Caenorhabditis elegans F26H9.5 (Probable phosphoserine aminotransferase)

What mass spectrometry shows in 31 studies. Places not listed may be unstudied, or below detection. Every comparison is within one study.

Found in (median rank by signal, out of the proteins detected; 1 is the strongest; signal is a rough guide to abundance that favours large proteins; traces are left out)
• gravid adult | #340 of 3400 (1 study)
• larva | #460 of 3300 (1 study)
• dauer larva | #550 of 3100 (1 study)
• L4 larva | #610 of 3800 (2 studies, 490 to 730)
• whole body | #790 of 4900 (10 studies, middle half 650 to 1000)
• young adult | #930 of 4900 (3 studies, 700 to 980)
• whole organism | #860 of 4100 (6 studies, 640 to 1600)
• embryo | #620 of 1900 (1 study)
• whole animal | #980 of 4700 (4 studies, 670 to 1200)
• gonad | #790 of 2500 (1 study)
• adult worm | #840 of 2100 (1 study)
• intestine | #1100 of 2100 (1 study)

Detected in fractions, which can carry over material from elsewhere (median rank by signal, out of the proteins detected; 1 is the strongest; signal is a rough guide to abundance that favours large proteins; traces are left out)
• whole animal, insoluble fraction | #720 of 3900 (1 study)
• whole-animal lysate, soluble fraction | #780 of 4000 (1 study)
• L4 larva, mitochondria | #1600 of 5900 (1 study)

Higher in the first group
• insoluble fraction of lysate from non-synchronized hsp-17 deletion Caenorhabditis elegans heated at 37 °C | added Sip1 vs no added chaperone | 2.9-fold (n=4)
• young adult Caenorhabditis elegans worms | vhl-1(ok161) mutant vs wild type | 2.3-fold (n=3)

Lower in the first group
• single whole adult Caenorhabditis elegans worms | adult day 10 vs adult day 1 | 1.8-fold (n=10)
• insoluble protein aggregates from Caenorhabditis elegans | day 6 vs day 0, wild type | 1.7-fold (n=3)
• whole adult C. elegans worms | day 15 vs day 1 of adulthood, wild type | 1.5-fold (n=4)

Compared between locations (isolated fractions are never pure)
• Caenorhabditis elegans | gonad vs intestine | 5.9-fold higher (n=3)